ADAMTS8 A disintegrin and metalloproteinase with thrombospondin motifs 8, Homo sapiens

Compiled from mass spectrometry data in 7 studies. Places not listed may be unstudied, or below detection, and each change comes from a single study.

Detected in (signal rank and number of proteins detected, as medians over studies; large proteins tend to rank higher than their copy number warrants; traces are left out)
* cerebrospinal fluid — #880 of 1300 (3 studies, 770 to 880)

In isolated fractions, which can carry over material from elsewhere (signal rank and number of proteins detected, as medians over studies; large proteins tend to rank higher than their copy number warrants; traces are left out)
* SW480 cells, culture medium — #490 of 5100 (1 study)

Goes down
* E6 medium (no FGF2 or TGFβ, 48 h) vs E8 medium [conditioned culture medium of human Man-13 embryonic stem cells]: 11-fold (n=4)
* MVA infection (4 h) vs mock-infected (4 h) [PMA-differentiated human THP-1 macrophages]: 4.3-fold (n=2)
* MVA infection (12 h) vs mock-infected (12 h) [PMA-differentiated human THP-1 macrophages]: 6-fold (n=2)
* MVA infection with cytosine arabinoside (12 h) vs mock-infected (12 h) [PMA-differentiated human THP-1 macrophages]: 6-fold (n=2)
* heat-inactivated MVA (12 h) vs mock-infected (12 h) [PMA-differentiated human THP-1 macrophages]: 1.9-fold (n=2)

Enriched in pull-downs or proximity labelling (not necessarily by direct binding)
* biotinylated glycoproteins vs non-biotinylated background, parental cells [culture medium of human 293T cells]: quantified only in PAR secretome (n=4)
* biotinylated glycoproteins vs non-biotinylated background, TECPR2 mutant cells [culture medium of human 293T cells]: 4.6-fold (n=4)